Ubiquitin carboxyl-terminal hydrolase 15 (ubp15), Schizosaccharomyces pombe

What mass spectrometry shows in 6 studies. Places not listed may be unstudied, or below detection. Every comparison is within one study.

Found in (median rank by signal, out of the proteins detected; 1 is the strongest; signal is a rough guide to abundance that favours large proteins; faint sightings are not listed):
• cultured cells	rank 440 of 1800 (4 studies, 350 to 610)

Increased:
• Schizosaccharomyces pombe whole-cell lysates; phosphate-free medium for 4 h vs before starvation: 1.4×
• Schizosaccharomyces pombe whole-cell lysates; phosphate-free medium for 8 h vs before starvation: 1.8×
• Schizosaccharomyces pombe whole-cell lysates; phosphate-free medium for 12 h vs before starvation: 2×
• Schizosaccharomyces pombe whole-cell lysates; phosphate-free medium for 24 h vs before starvation: 2.3×
• culture medium of Schizosaccharomyces pombe cells grown in defined synthetic medium for 12 h; phosphate starvation for 12 h vs phosphate-replete medium: 3.7× (n=3)